## Plasmodium falciparum PF3D7_0605300 – Aurora kinase

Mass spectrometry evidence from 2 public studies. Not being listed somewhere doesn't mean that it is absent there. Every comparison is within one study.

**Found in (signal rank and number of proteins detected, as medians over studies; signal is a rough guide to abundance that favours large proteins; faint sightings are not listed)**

- cultured cells: rank 640 of 4200 (1 study)
- stage V gametocytes: rank 1600 of 2300 (1 study)
- gametocytes: rank 2800 of 4700 (1 study)

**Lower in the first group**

- GID1 knockout vs wild type [Plasmodium falciparum parasites in cultured human red blood cells, whole cell lysate]: 1.6× (n=5)
- GID2 knockout vs wild type [Plasmodium falciparum parasites in cultured human red blood cells, whole cell lysate]: 2.9× (n=5)
- GD1 knockout vs wild type, day 5 [Plasmodium falciparum gametocytes in cultured human red blood cells]: 2.6× (n=5)
- DPL deletion vs wild type, day 9 [Plasmodium falciparum IGP2 gametocytes in cultured human red blood cells]: 1.8× (n=4)
- DPL deletion vs wild type, day 12 [Plasmodium falciparum IGP2 gametocytes in cultured human red blood cells]: 2.9× (n=4)